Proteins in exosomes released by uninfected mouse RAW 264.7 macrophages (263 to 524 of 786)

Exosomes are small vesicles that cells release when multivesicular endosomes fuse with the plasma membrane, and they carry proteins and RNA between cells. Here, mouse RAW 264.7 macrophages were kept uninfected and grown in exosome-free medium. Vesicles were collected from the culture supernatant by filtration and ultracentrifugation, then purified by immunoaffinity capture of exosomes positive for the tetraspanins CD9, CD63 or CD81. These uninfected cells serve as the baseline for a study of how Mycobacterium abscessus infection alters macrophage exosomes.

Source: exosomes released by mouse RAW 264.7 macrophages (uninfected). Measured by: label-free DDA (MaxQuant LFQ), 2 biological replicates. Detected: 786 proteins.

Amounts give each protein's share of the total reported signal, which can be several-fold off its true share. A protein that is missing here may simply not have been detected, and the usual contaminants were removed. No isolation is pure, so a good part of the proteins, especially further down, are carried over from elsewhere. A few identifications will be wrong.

rank,gene,accession,description,amount (%),seen_in,known_location
263,Rplp2,P99027,Large ribosomal subunit protein P2,0.031,2/2,
264,Slc16a3,P57787,Monocarboxylate transporter 4,0.031,2/2,cell membrane and basolateral cell membrane
265,Arhgdia,Q99PT1,Rho GDP-dissociation inhibitor 1,0.031,2/2,cytoplasm
266,Gnai3,Q9DC51,Guanine nucleotide-binding protein G(i) subunit alpha-3,0.031,2/2,cytoplasm and cell membrane
267,Hsp90aa1,P07901,Heat shock protein HSP 90-alpha,0.03,2/2,nucleus and cytoplasm
268,Ehd1,Q9WVK4,EH domain-containing protein 1,0.03,2/2,recycling endosome membrane and early endosome membrane
269,Rad23b,P54728,UV excision repair protein RAD23 homolog B,0.03,2/2,nucleus and cytoplasm
270,Q8C708,Q8C708,Transmembrane protein C16orf54 homolog,0.03,2/2,membrane
271,Cd300a,Q6SJQ0,CMRF35-like molecule 8,0.03,2/2,cell membrane
272,Grn,P28798,Progranulin,0.03,2/2,secreted and lysosome
273,C5ar1,P30993,C5a anaphylatoxin chemotactic receptor 1,0.029,2/2,cell membrane and cytoplasmic vesicle
274,Rps3,P62908,Small ribosomal subunit protein uS3,0.029,2/2,cytoplasm and nucleus
275,Capn5,O08688,Calpain-5,0.029,2/2,
276,Vcp,Q01853,Transitional endoplasmic reticulum ATPase,0.029,2/2,cytoplasm and cytosol
277,Rpl13a,P19253,Large ribosomal subunit protein uL13,0.029,2/2,cytoplasm
278,Eif3k,Q9DBZ5,Eukaryotic translation initiation factor 3 subunit K,0.029,1/2,nucleus and cytoplasm
279,Sdc4,O35988,Syndecan-4,0.029,2/2,membrane and secreted
280,Rab35,Q6PHN9,Ras-related protein Rab-35,0.029,2/2,cell membrane and membrane
281,Hnrnpc,Q9Z204,Heterogeneous nuclear ribonucleoproteins C1/C2,0.028,2/2,nucleus
282,Rplp0,P14869,Large ribosomal subunit protein uL10,0.028,2/2,nucleus and cytoplasm
283,Chmp2a,Q9DB34,Charged multivesicular body protein 2a,0.028,2/2,late endosome membrane and cytoplasm
284,Ube2d3/Ube2d2,P61079,Ubiquitin-conjugating enzyme E2 D3,0.028,2/2,cell membrane and endosome membrane
285,Srrm1,Q52KI8,Serine/arginine repetitive matrix protein 1,0.028,2/2,nucleus
286,Npm1,Q61937,Nucleophosmin,0.028,2/2,nucleus and nucleolus
287,Ctsb,P10605,Cathepsin B,0.028,2/2,lysosome and melanosome
288,Tpm3-rs7,D3Z2H9,"Tropomyosin 3, related sequence 7",0.027,2/2,
289,Ywhah,P68510,14-3-3 protein eta,0.027,2/2,cytoplasm
290,Cotl1,Q9CQI6,Coactosin-like protein,0.027,2/2,cytoplasm and cytoskeleton
291,Rps7,P62082,Small ribosomal subunit protein eS7,0.027,2/2,cytoplasm and cytoskeleton
292,Cx3cr1,Q9Z0D9,CX3C chemokine receptor 1,0.027,2/2,cell membrane
293,Parp12,Q8BZ20,Protein mono-ADP-ribosyltransferase PARP12,0.026,2/2,nucleus and Golgi
294,Hspa1a/Hspa1b,Q61696,Heat shock 70 kDa protein 1A,0.026,2/2,cytoplasm and nucleus
295,Ahnak,E9Q616,AHNAK nucleoprotein,0.026,2/2,
296,Atp2b1,G5E829,Plasma membrane calcium-transporting ATPase 1,0.026,2/2,cell membrane and basolateral cell membrane
297,Lrp1,Q91ZX7,Prolow-density lipoprotein receptor-related protein 1,0.026,2/2,cell membrane and membrane
298,Ywhab,Q9CQV8,14-3-3 protein beta/alpha,0.026,2/2,cytoplasm and melanosome
299,Hspa5,P20029,Endoplasmic reticulum chaperone BiP,0.026,2/2,endoplasmic reticulum and melanosome
300,Rpl9,P51410,Large ribosomal subunit protein uL6,0.026,2/2,cytoplasm
301,Rpsa,P14206,Small ribosomal subunit protein uS2,0.026,2/2,cell membrane and cytoplasm
302,Top1,Q04750,DNA topoisomerase 1,0.025,2/2,nucleus and nucleolus
303,Nostrin,Q6WKZ7,Nostrin,0.025,2/2,cell membrane and cytoplasmic vesicle
304,Clic1,Q9Z1Q5,Chloride intracellular channel protein 1,0.025,2/2,nucleus and cytoplasm
305,Pgam1,Q9DBJ1,Phosphoglycerate mutase 1,0.025,2/2,
306,Gdi2,Q61598,Rab GDP dissociation inhibitor beta,0.025,2/2,cytoplasm and membrane
307,Scamp3,O35609,Secretory carrier-associated membrane protein 3,0.025,2/2,membrane
308,Dstn,Q9R0P5,Destrin,0.025,2/2,
309,H2-L,P01897,"H-2 class I histocompatibility antigen, L-D alpha chain",0.025,2/2,membrane
310,Rab8a,P55258,Ras-related protein Rab-8A,0.024,2/2,cell membrane and Golgi
311,Eprs1,Q8CGC7,Bifunctional glutamate/proline--tRNA ligase,0.024,2/2,cytoplasm and cytosol
312,Lilrb4a,Q64281,Leukocyte immunoglobulin-like receptor subfamily B member 4A,0.024,2/2,cell membrane
313,Wdr1,O88342,WD repeat-containing protein 1,0.024,2/2,cytoplasm and cytoskeleton
314,Cct2,P80314,T-complex protein 1 subunit beta,0.024,2/2,cytoplasm
315,Scamp1,Q8K021,Secretory carrier-associated membrane protein 1,0.024,2/2,Golgi and recycling endosome membrane
316,Tollip,Q9QZ06,Toll-interacting protein,0.024,2/2,cytoplasm and endosome
317,Gas7,Q60780,Growth arrest-specific protein 7,0.023,2/2,cytoplasm
318,Gpnmb,Q99P91,Transmembrane glycoprotein NMB,0.023,2/2,cell membrane and melanosome membrane
319,Sh3bgrl3,Q91VW3,SH3 domain-binding glutamic acid-rich-like protein 3,0.023,2/2,cytoplasm and cytosol
320,Mybbp1a,Q7TPV4,Myb-binding protein 1A,0.023,2/2,nucleus and nucleolus
321,Pfkp,Q9WUA3,"ATP-dependent 6-phosphofructokinase, platelet type",0.023,2/2,cytoplasm
322,Eef1g,Q9D8N0,Elongation factor 1-gamma,0.023,2/2,
323,Raet1c,O08604,Retinoic acid early-inducible protein 1-gamma,0.022,2/2,cell membrane
324,Phgdh,Q61753,D-3-phosphoglycerate dehydrogenase,0.022,2/2,
325,Dbi,P31786,Acyl-CoA-binding protein,0.022,2/2,endoplasmic reticulum and Golgi
326,Ccdc177,Q3UHB8,Coiled-coil domain-containing protein 177,0.022,1/2,
327,Tlr2,Q9QUN7,Toll-like receptor 2,0.022,2/2,cell membrane and cytoplasmic vesicle
328,Vps25,Q9CQ80,Vacuolar protein-sorting-associated protein 25,0.022,2/2,cytoplasm and endosome membrane
329,Cyfip1/Cyfip2,Q7TMB8,Cytoplasmic FMR1-interacting protein 1,0.022,2/2,cytoplasm and perinuclear region
330,Msr1,P30204,Macrophage scavenger receptor types I and II,0.022,2/2,membrane
331,Hnrnpk,P61979,Heterogeneous nuclear ribonucleoprotein K,0.022,2/2,cytoplasm and nucleus
332,Rab8b,P61028,Ras-related protein Rab-8B,0.021,2/2,cell membrane and cytoplasmic vesicle
333,S100a11,P50543,Protein S100-A11,0.021,2/2,cytoplasm and nucleus
334,Rpl10a,P53026,Large ribosomal subunit protein uL1,0.021,2/2,cytoplasm
335,Ptprj,Q64455,Receptor-type tyrosine-protein phosphatase eta,0.021,2/2,cell membrane and cell projection
336,Rps17,P63276,Small ribosomal subunit protein eS17,0.021,2/2,cytoplasm and nucleus
337,Rpl23,P62830,Large ribosomal subunit protein uL14,0.021,2/2,cytoplasm
338,Tnpo1,Q8BFY9,Transportin-1,0.021,2/2,cytoplasm and nucleus
339,Arl8b,Q9CQW2,ADP-ribosylation factor-like protein 8B,0.021,2/2,late endosome membrane and lysosome
340,Anxa11,P97384,Annexin A11,0.021,2/2,cytoplasm and melanosome
341,Csf1r,P09581,Macrophage colony-stimulating factor 1 receptor,0.02,2/2,cell membrane
342,Cct3,P80318,T-complex protein 1 subunit gamma,0.02,2/2,cytoplasm
343,Cd47,Q61735,Leukocyte surface antigen CD47,0.02,2/2,cell membrane
344,Anxa7,Q07076,Annexin A7,0.02,2/2,
345,Slc7a5,Q9Z127,Large neutral amino acids transporter small subunit 1,0.02,2/2,apical cell membrane and cell membrane
346,Rras2,P62071,Ras-related protein R-Ras2,0.02,2/2,cell membrane and Golgi
347,Bst2,Q8R2Q8,Bone marrow stromal antigen 2,0.02,2/2,Golgi and cell membrane
348,Ctsz,Q9WUU7,Cathepsin Z,0.02,2/2,lysosome
349,Rab31,Q921E2,Ras-related protein Rab-31,0.02,2/2,early endosome and Golgi
350,S100a10,P08207,Protein S100-A10,0.02,2/2,
351,Myl6,Q60605,Myosin light polypeptide 6,0.019,2/2,
352,Pebp1,P70296,Phosphatidylethanolamine-binding protein 1,0.019,2/2,cytoplasm
353,Vps36,Q91XD6,Vacuolar protein-sorting-associated protein 36,0.019,2/2,cytoplasm and endosome
354,Rab1b,Q9D1G1,Ras-related protein Rab-1B,0.019,2/2,cytoplasm and membrane
355,Itgb3,O54890,Integrin beta-3,0.018,2/2,cell membrane and cell projection
356,Ttyh2,Q3TH73,Protein tweety homolog 2,0.018,2/2,cell membrane
357,Itm2b,O89051,Integral membrane protein 2B,0.018,2/2,Golgi and cell membrane
358,Plek,Q9JHK5,Pleckstrin,0.018,2/2,
359,Rpl11,Q9CXW4,Large ribosomal subunit protein uL5,0.018,2/2,nucleus and nucleolus
360,Slc6a6,O35316,Sodium- and chloride-dependent taurine transporter,0.018,2/2,cell membrane
361,Atp6v0d1,P51863,V-type proton ATPase subunit d 1,0.018,2/2,membrane and lysosome
362,Nap1l1,P28656,Nucleosome assembly protein 1-like 1,0.018,2/2,nucleus and cytoplasm
363,Sri,Q6P069,Sorcin,0.018,2/2,cytoplasm and sarcoplasmic reticulum membrane
364,Tpt1,P63028,Translationally-controlled tumor protein,0.018,2/2,cytoplasm
365,Vamp8,O70404,Vesicle-associated membrane protein 8,0.018,2/2,lysosome and late endosome membrane
366,Actr3,Q99JY9,Actin-related protein 3,0.018,2/2,cytoplasm and cytoskeleton
367,Rack1,P68040,Small ribosomal subunit protein RACK1,0.018,2/2,cell membrane and cytoplasm
368,Icam1,P13597,Intercellular adhesion molecule 1,0.017,2/2,membrane
369,Rap2c,Q8BU31,Ras-related protein Rap-2c,0.017,2/2,cytoplasm and recycling endosome membrane
370,Hmga1,P17095,High mobility group protein HMG-I/HMG-Y,0.017,2/2,nucleus and chromosome
371,Hp1bp3,Q3TEA8,Heterochromatin protein 1-binding protein 3,0.017,2/2,nucleus and chromosome
372,Arrdc1,Q99KN1,Arrestin domain-containing protein 1,0.017,2/2,cell membrane
373,Ptpn22,P29352,Tyrosine-protein phosphatase non-receptor type 22,0.017,2/2,cytoplasm
374,Eif2s1,Q6ZWX6,Eukaryotic translation initiation factor 2 subunit 1,0.017,2/2,cytoplasm and stress granule
375,Rps14,P62264,Small ribosomal subunit protein uS11,0.017,2/2,cytoplasm and nucleus
376,Susd3,Q9D176,Sushi domain-containing protein 3,0.017,2/2,cell membrane
377,Flna,Q8BTM8,Filamin-A,0.017,2/2,cytoplasm and cell cortex
378,Adam9,Q61072,Disintegrin and metalloproteinase domain-containing protein 9,0.017,2/2,cell membrane
379,Cct6a,P80317,T-complex protein 1 subunit zeta,0.017,2/2,cytoplasm
380,Plxnb2,B2RXS4,Plexin-B2,0.016,2/2,cell membrane
381,Luc7l,Q9CYI4,Putative RNA-binding protein Luc7-like 1,0.016,2/2,
382,Mvb12b,Q6KAU4,Multivesicular body subunit 12B,0.016,2/2,endosome and late endosome membrane
383,Slc44a2,Q8BY89,Choline transporter-like protein 2,0.016,2/2,cell membrane and mitochondrion
384,Rnps1,Q99M28,RNA-binding protein with serine-rich domain 1,0.016,2/2,nucleus and cytoplasm
385,Rtn4,Q99P72,Reticulon-4,0.016,2/2,endoplasmic reticulum and cell membrane
386,Tusc1,Q673H1,Tumor suppressor candidate gene 1 protein homolog,0.016,1/2,
387,Stx4,P70452,Syntaxin-4,0.016,2/2,cell membrane and cell projection
388,Flot2,Q60634,Flotillin-2,0.016,2/2,cell membrane and membrane
389,Iqgap1,Q9JKF1,Ras GTPase-activating-like protein IQGAP1,0.016,2/2,cell membrane and nucleus
390,Mpeg1,A1L314,Macrophage-expressed gene 1 protein,0.016,2/2,cytoplasmic vesicle membrane and cytoplasmic vesicle
391,Aars1,Q8BGQ7,"Alanine--tRNA ligase, cytoplasmic",0.015,2/2,cytoplasm and nucleus
392,Cct5,P80316,T-complex protein 1 subunit epsilon,0.015,2/2,cytoplasm and cytoskeleton
393,Nckap1l,Q8K1X4,Nck-associated protein 1-like,0.015,2/2,membrane and cytoplasm
394,RO60,O08848,RNA-binding protein Ro60,0.015,2/2,cytoplasm
395,Aldh3b1,Q80VQ0,Aldehyde dehydrogenase family 3 member B1,0.015,2/2,cell membrane
396,Dab2,P98078,Disabled homolog 2,0.015,2/2,cytoplasmic vesicle and clathrin-coated vesicle membrane
397,Spred1,Q924S8,"Sprouty-related, EVH1 domain-containing protein 1",0.015,2/2,cell membrane and membrane
398,Tra2b,P62996,Transformer-2 protein homolog beta,0.015,2/2,nucleus
399,Hsp90b1,P08113,Endoplasmin,0.015,2/2,endoplasmic reticulum and sarcoplasmic reticulum lumen
400,Anp32b/Anp32a,Q9EST5,Acidic leucine-rich nuclear phosphoprotein 32 family member B,0.015,2/2,nucleus
401,Psmc2,P46471,26S proteasome regulatory subunit 7,0.015,2/2,cytoplasm
402,Ddx3x/D1Pas1,Q62167,ATP-dependent RNA helicase DDX3X,0.015,2/2,cell membrane and nucleus
403,Eno3,P21550,Beta-enolase,0.015,2/2,cytoplasm
404,Dars1,Q922B2,"Aspartate--tRNA ligase, cytoplasmic",0.015,2/2,cytoplasm
405,Fcgr2,P08101,Low affinity immunoglobulin gamma Fc region receptor II,0.015,2/2,cell membrane and cytoplasm
406,Atxn2l,Q7TQH0,Ataxin-2-like protein,0.015,2/2,membrane and cytoplasm
407,Akr1b1,P45376,Aldo-keto reductase family 1 member B1,0.015,2/2,cytoplasm
408,Gng12,Q9DAS9,Guanine nucleotide-binding protein G(I)/G(S)/G(O) subunit gamma-12,0.015,2/2,cell membrane
409,Actr2,P61161,Actin-related protein 2,0.015,2/2,cytoplasm and cytoskeleton
410,Etf1,Q8BWY3,Eukaryotic peptide chain release factor subunit 1,0.015,2/2,cytoplasm
411,Rsl1d1,Q8BVY0,Ribosomal L1 domain-containing protein 1,0.015,2/2,nucleus and nucleolus
412,Pgd,Q9DCD0,"6-phosphogluconate dehydrogenase, decarboxylating",0.015,2/2,cytoplasm
413,Rplp1,P47955,Large ribosomal subunit protein P1,0.015,2/2,
414,Dynll1/Dynll2,P63168,"Dynein light chain 1, cytoplasmic",0.015,2/2,cytoplasm and cytoskeleton
415,Ube2n/Ube2t,P61089,Ubiquitin-conjugating enzyme E2 N,0.014,2/2,nucleus and cytoplasm
416,Srsf1,Q6PDM2,Serine/arginine-rich splicing factor 1,0.014,2/2,cytoplasm and nucleus
417,Psma5,Q9Z2U1,Proteasome subunit alpha type-5,0.014,2/2,cytoplasm and nucleus
418,Snrpn/Snrpb,P63163,Small nuclear ribonucleoprotein-associated protein N,0.014,2/2,nucleus
419,Prdx2,Q61171,Peroxiredoxin-2,0.014,2/2,cytoplasm
420,Ywhaq,P68254,14-3-3 protein theta,0.014,2/2,cytoplasm
421,Tcp1,P11983,T-complex protein 1 subunit alpha,0.014,2/2,cytoplasm and cytosol
422,Srsf11,Q3UIX4,Serine and arginine-rich splicing factor 11,0.014,2/2,
423,Slc2a1,P17809,"Solute carrier family 2, facilitated glucose transporter member 1",0.014,2/2,cell membrane and photoreceptor inner segment
424,Acaa1a/Acaa1b,Q921H8,"3-ketoacyl-CoA thiolase A, peroxisomal",0.014,2/2,peroxisome
425,Tmed10,Q9D1D4,Transmembrane emp24 domain-containing protein 10,0.014,2/2,endoplasmic reticulum and Golgi
426,Rnh1,Q91VI7,Ribonuclease inhibitor,0.014,2/2,cytoplasm and nucleus
427,Arf6,P62331,ADP-ribosylation factor 6,0.014,2/2,cytoplasm and cytosol
428,Nras/Hras,P08556,GTPase NRas,0.014,1/2,cell membrane and Golgi
429,Tcirg1,Q9JHF5,V-type proton ATPase subunit a,0.014,2/2,
430,Tnfaip3,Q60769,Tumor necrosis factor alpha-induced protein 3,0.014,1/2,cytoplasm and nucleus
431,Cct7,P80313,T-complex protein 1 subunit eta,0.014,2/2,cytoplasm
432,U2af1/U2af1l4,Q9D883,Splicing factor U2AF 35 kDa subunit,0.014,2/2,nucleus
433,Hnrnpl,Q8R081,Heterogeneous nuclear ribonucleoprotein L,0.014,2/2,nucleus and nucleoplasm
434,Chmp1a,Q921W0,Charged multivesicular body protein 1a,0.014,2/2,cytoplasm and endosome membrane
435,Jup,Q02257,Junction plakoglobin,0.014,2/2,cell junction and adherens junction
436,Myo1f,P70248,Unconventional myosin-If,0.014,2/2,
437,Tuba1c/Tuba8,P68373,Tubulin alpha-1C chain,0.014,2/2,cytoplasm and cytoskeleton
438,Cc2d1b,Q8BRN9,Coiled-coil and C2 domain-containing protein 1B,0.014,2/2,nucleus
439,Rnf149,Q3U2C5,E3 ubiquitin-protein ligase RNF149,0.013,1/2,membrane
440,Cpne8,Q9DC53,Copine-8,0.013,2/2,
441,Clic4,Q9QYB1,Chloride intracellular channel protein 4,0.013,2/2,cytoplasm and cytoskeleton
442,Capza2,P47754,F-actin-capping protein subunit alpha-2,0.013,2/2,
443,Ist1,Q9CX00,IST1 homolog,0.013,2/2,cytoplasmic vesicle and cytoplasm
444,Pafah1b3,Q61205,Platelet-activating factor acetylhydrolase IB subunit alpha1,0.013,2/2,cytoplasm
445,Lyz2,P08905,Lysozyme C-2,0.013,2/2,secreted
446,Flot1,O08917,Flotillin-1,0.013,2/2,cell membrane and endosome
447,Snrpd2,P62317,Small nuclear ribonucleoprotein Sm D2,0.013,2/2,cytoplasm and cytosol
448,Bin1,O08539,Myc box-dependent-interacting protein 1,0.013,2/2,nucleus and cytoplasm
449,Lpl,P11152,Lipoprotein lipase,0.013,2/2,cell membrane and secreted
450,Sh3kbp1,Q8R550,SH3 domain-containing kinase-binding protein 1,0.013,2/2,cytoplasm and cytoskeleton
451,Sqstm1,Q64337,Sequestosome-1,0.013,2/2,cytoplasmic vesicle and autophagosome
452,Tm9sf2,P58021,Transmembrane 9 superfamily member 2,0.013,2/2,endosome membrane and Golgi
453,Arf4,P61750,ADP-ribosylation factor 4,0.013,2/2,Golgi and membrane
454,Ptpn6,P29351,Tyrosine-protein phosphatase non-receptor type 6,0.013,2/2,cytoplasm and nucleus
455,Uba1,Q02053,Ubiquitin-like modifier-activating enzyme 1,0.013,2/2,cytoplasm and mitochondrion
456,Slco4a1,Q8K078,Solute carrier organic anion transporter family member 4A1,0.013,2/2,cell membrane
457,Anp32e,P97822,Acidic leucine-rich nuclear phosphoprotein 32 family member E,0.013,2/2,cytoplasm and nucleus
458,Ptpra,P18052,Receptor-type tyrosine-protein phosphatase alpha,0.013,2/2,cell membrane and cell junction
459,Ssrp1,Q08943,FACT complex subunit SSRP1,0.013,2/2,nucleus and chromosome
460,Psmc5,P62196,26S proteasome regulatory subunit 8,0.013,2/2,cytoplasm and nucleus
461,Psmc3,O88685,26S proteasome regulatory subunit 6A,0.013,2/2,cytoplasm and nucleus
462,Hnrnpa2b1,O88569,Heterogeneous nuclear ribonucleoproteins A2/B1,0.013,2/2,nucleus and nucleoplasm
463,Eif3a,P23116,Eukaryotic translation initiation factor 3 subunit A,0.012,2/2,cytoplasm and cytoskeleton
464,Cct8,P42932,T-complex protein 1 subunit theta,0.012,2/2,cytoplasm and cytoskeleton
465,Rftn1,Q6A0D4,Raftlin,0.012,2/2,cell membrane and cytoplasm
466,Rps15a,P62245,Small ribosomal subunit protein uS8,0.012,2/2,cytoplasm and nucleus
467,Scarb1,Q61009,Scavenger receptor class B member 1,0.012,2/2,cell membrane and membrane
468,Rps20,P60867,Small ribosomal subunit protein uS10,0.012,2/2,cytoplasm
469,Gpr84,Q8CIM5,G-protein coupled receptor 84,0.012,2/2,cell membrane
470,Slc25a5/Slc25a4,P51881,ADP/ATP translocase 2,0.012,2/2,mitochondrion and membrane
471,Erp44,Q9D1Q6,Endoplasmic reticulum resident protein 44,0.012,2/2,endoplasmic reticulum
472,P2ry6,Q9ERK9,P2Y purinoceptor 6,0.012,2/2,cell membrane
473,Col6a1,Q04857,Collagen alpha-1(VI) chain,0.012,2/2,secreted and extracellular space
474,Rps12,P63323,Small ribosomal subunit protein eS12,0.012,2/2,nucleus and nucleolus
475,Anxa6,P14824,Annexin A6,0.012,2/2,cytoplasm and melanosome
476,Lat2,Q9JHL0,Linker for activation of T-cells family member 2,0.012,2/2,cell membrane
477,Pstpip2,Q99M15,Proline-serine-threonine phosphatase-interacting protein 2,0.012,2/2,cytoplasm and membrane
478,Arpc5,Q9CPW4,Actin-related protein 2/3 complex subunit 5,0.012,2/2,cytoplasm and cytoskeleton
479,Dek,Q7TNV0,Protein DEK,0.012,2/2,nucleus
480,Trim14,Q8BVW3,Tripartite motif-containing protein 14,0.012,2/2,mitochondrion and cytoplasmic vesicle
481,Ezr,P26040,Ezrin,0.012,2/2,apical cell membrane and cell projection
482,Itch,Q8C863,E3 ubiquitin-protein ligase Itchy,0.012,2/2,cell membrane and cytoplasm
483,Snx18,Q91ZR2,Sorting nexin-18,0.012,2/2,endomembrane system and endosome membrane
484,Srsf7,Q8BL97,Serine/arginine-rich splicing factor 7,0.012,2/2,nucleus and cytoplasm
485,Prdx6,O08709,Peroxiredoxin-6,0.012,2/2,cytoplasm and lysosome
486,Gnas,P63094,Guanine nucleotide-binding protein G(s) subunit alpha isoforms short,0.012,2/2,cell membrane
487,Nptn,P97300,Neuroplastin,0.012,2/2,cell membrane and postsynaptic density
488,Ube2v2,Q9D2M8,Ubiquitin-conjugating enzyme E2 variant 2,0.011,2/2,
489,Vasp,P70460,Vasodilator-stimulated phosphoprotein,0.011,2/2,cytoplasm and cytoskeleton
490,Gpi,P06745,Glucose-6-phosphate isomerase,0.011,2/2,cytoplasm and secreted
491,Pan3,Q640Q5,PAN2-PAN3 deadenylation complex subunit Pan3,0.011,2/2,cytoplasm and p-body
492,Ruvbl2,Q9WTM5,RuvB-like 2,0.011,2/2,nucleus and nucleoplasm
493,Luc7l3,Q5SUF2,Luc7-like protein 3,0.011,2/2,nucleus
494,Rps5,P97461,Small ribosomal subunit protein uS7,0.011,2/2,cytoplasm and nucleus
495,Milr1,Q3TB92,Allergin-1,0.011,2/2,cell membrane and secreted
496,Vim,P20152,Vimentin,0.011,2/2,cytoplasm and cytoskeleton
497,Psmc1,P62192,26S proteasome regulatory subunit 4,0.011,2/2,cytoplasm and nucleus
498,Iars1,Q8BU30,"Isoleucine--tRNA ligase, cytoplasmic",0.011,2/2,cytoplasm and cytosol
499,Arpc1b,Q9WV32,Actin-related protein 2/3 complex subunit 1B,0.011,2/2,cytoplasm and cytoskeleton
500,Rars1,Q9D0I9,"Arginine--tRNA ligase, cytoplasmic",0.011,2/2,cytoplasm and cytosol
501,Rab2a/Rab2b,P53994,Ras-related protein Rab-2A,0.011,2/2,endoplasmic reticulum and melanosome
502,Gnaq,P21279,Guanine nucleotide-binding protein G(q) subunit alpha,0.011,2/2,cell membrane and Golgi
503,Ttyh3,Q6P5F7,Protein tweety homolog 3,0.011,2/2,cell membrane
504,Eef1d,A0A0R4J1L2,Elongation factor 1-delta,0.011,2/2,
505,Paics,Q9DCL9,Bifunctional phosphoribosylaminoimidazole carboxylase/phosphoribosylaminoimidazole succinocarboxamide synthetase,0.011,2/2,
506,Hnrnpf,Q9Z2X1,Heterogeneous nuclear ribonucleoprotein F,0.011,2/2,nucleus and nucleoplasm
507,Cct4,P80315,T-complex protein 1 subunit delta,0.011,2/2,cytoplasm and melanosome
508,Taok3,Q8BYC6,Serine/threonine-protein kinase TAO3,0.011,1/2,cytoplasm and cell membrane
509,Ndrg1,Q62433,Protein NDRG1,0.011,2/2,cytoplasm and cytosol
510,Naca,Q60817,Nascent polypeptide-associated complex subunit alpha,0.011,2/2,cytoplasm and nucleus
511,Niban1,Q3UW53,Protein Niban 1,0.011,1/2,cytoplasm and membrane
512,Hnrnpa3,Q8BG05,Heterogeneous nuclear ribonucleoprotein A3,0.011,2/2,nucleus
513,Trim28,Q62318,Transcription intermediary factor 1-beta,0.011,2/2,nucleus
514,Tagln2,Q9WVA4,Transgelin-2,0.01,2/2,
515,Fasn,P19096,Fatty acid synthase,0.01,2/2,cytoplasm and melanosome
516,Acsl4,Q9QUJ7,Long-chain-fatty-acid--CoA ligase 4,0.01,2/2,mitochondrion and peroxisome
517,Clec4e,Q9R0Q8,C-type lectin domain family 4 member E,0.01,2/2,cell membrane and cell projection
518,Rbm39,Q8VH51,RNA-binding protein 39,0.01,2/2,nucleus
519,Vta1,Q9CR26,Vacuolar protein sorting-associated protein VTA1 homolog,0.01,2/2,cytoplasm and endosome membrane
520,Psap,Q61207,Prosaposin,0.01,2/2,secreted and lysosome
521,Atp1a3,Q6PIC6,Sodium/potassium-transporting ATPase subunit alpha-3,0.01,2/2,cell membrane
522,Rpl12,P35979,Large ribosomal subunit protein uL11,0.01,2/2,cytoplasm
523,Itgav,P43406,Integrin alpha-V,0.01,2/2,cell membrane and cell junction
524,Fkbp4,P30416,Peptidyl-prolyl cis-trans isomerase FKBP4,0.01,2/2,cytoplasm and cytosol